## Atp6ap2 (Renin receptor) in Rattus norvegicus

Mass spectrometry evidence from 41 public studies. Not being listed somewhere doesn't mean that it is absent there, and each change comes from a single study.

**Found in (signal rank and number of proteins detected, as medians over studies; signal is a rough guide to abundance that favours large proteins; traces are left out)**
* cerebral cortex; rank 460 of 3900 (1 study)
* urine; rank 520 of 1900 (1 study)
* neurointermediate lobe of pituitary; rank 1100 of 7400 (2 studies, 780 to 1500)
* cerebrospinal fluid; rank 640 of 990 (1 study)
* INS-1E cells; rank 2100 of 10000 (1 study)
* NR8383 cells; rank 2100 of 6000 (1 study)
* cultured neuronal cells; rank 2200 of 6300 (1 study)
* cortical neurons; rank 1900 of 4700 (1 study)
* INS-1 cells; rank 2200 of 5000 (1 study)
* brain; rank 1900 of 3700 (4 studies, 1800 to 3300)
* kidney tubules; rank 2400 of 5900 (1 study)
* hippocampus; rank 2300 of 5200 (6 studies, 680 to 3700)
* INS-1 832/13 cells; rank 1800 of 3200 (1 study)
* medial amygdala; rank 2200 of 4500 (1 study)
* cerebellum molecular layer; rank 2500 of 5100 (1 study)
* R28 cells; rank 2300 of 4200 (1 study)
* glomerulus; rank 3000 of 6200 (1 study)
* frontal cortex; rank 3000 of 5800 (2 studies, 2700 to 3300)
* spinal cord; rank 3000 of 5500 (4 studies, 1000 to 4300)
* cardiomyocytes; rank 2700 of 4000 (1 study)
* bone marrow mesenchymal stromal cells; rank 3600 of 7300 (1 study)
* cerebellar white matter; rank 3300 of 4900 (1 study)
* kidney; rank 4500 of 7600 (2 studies, 4400 to 4600)
* heart; rank 4500 of 6700 (1 study)

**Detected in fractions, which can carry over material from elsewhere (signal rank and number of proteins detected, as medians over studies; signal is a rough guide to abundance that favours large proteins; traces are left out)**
* cultured neuronal cells, culture medium; rank 120 of 2900 (1 study)
* brain, synaptic vesicles; rank 130 of 2300 (2 studies, 96 to 170)
* PC12 cells, culture medium; rank 280 of 1600 (2 studies, 270 to 290)
* INS-1E cells, nucleus; rank 970 of 9300 (1 study)
* INS-1E cells, membranes; rank 1300 of 9300 (1 study)
* L6 myoblasts, membranes; rank 1700 of 6200 (1 study)

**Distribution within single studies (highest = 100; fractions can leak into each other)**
* angiotumoroids 100, tumor cell spheroids 80, microvascular fragment spheroids 25
* fractions of INS-1E cells: nucleus 100, membranes 47, whole 26, cytoplasm 2

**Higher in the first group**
* angiotumoroid (tumor cells plus microvascular fragments) vs microvascular fragment spheroid, in angiotumoroids of primary rat breast tumor cells co-cultured with adipose-derived microvascular fragments in low-attachment culture vs spheroids of rat adipose-derived microvascular fragments grown in low-attachment culture: 3.9x (n=4)
* VAMP7 knockout vs wild type, in secreted proteins in the culture medium of rat PC12 cells: 2.4x (n=3)

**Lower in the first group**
* thapsigargin 200 nM (24 h) vs untreated, in rat INS-1E insulinoma cells: 1.4x (n=2)
* 1 day of differentiation vs undifferentiated myoblasts, in membrane-enriched fraction of rat L6 myoblast cell line differentiated into myotubes: 1.3x (n=3)
* 3 days of differentiation vs undifferentiated myoblasts, in membrane-enriched fraction of rat L6 myoblast cell line differentiated into myotubes: 1.7x (n=3)
* 7-day myotubes vs undifferentiated myoblasts, in membrane-enriched fraction of rat L6 myoblast cell line differentiated into myotubes: 1.4x (n=3)

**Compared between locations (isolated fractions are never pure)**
* synaptic vesicle fraction vs synaptosome fraction, in Rattus norvegicus brain: 18x higher (n=3)
* cytoplasm vs total lysate, in Rattus norvegicus INS-1E cells: 15x lower (n=3)
* nucleus vs total lysate, in Rattus norvegicus INS-1E cells: 3.7x higher (n=3)